XP_020957888.1 (voltage-dependent calcium channel subunit alpha-2/delta-1 isoform X17) in Sus scrofa

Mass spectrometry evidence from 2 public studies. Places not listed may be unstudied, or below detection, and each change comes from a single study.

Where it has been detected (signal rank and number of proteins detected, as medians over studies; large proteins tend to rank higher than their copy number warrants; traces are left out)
• skeletal muscle (thigh); #260 of 1700 (1 study)
• skeletal muscle (upper arm); #270 of 1600 (1 study)
• triceps brachii muscle; #220 of 950 (1 study)
• biceps femoris muscle; #220 of 910 (1 study)
• skeletal muscle; #370 of 1800 (2 studies, 310 to 420)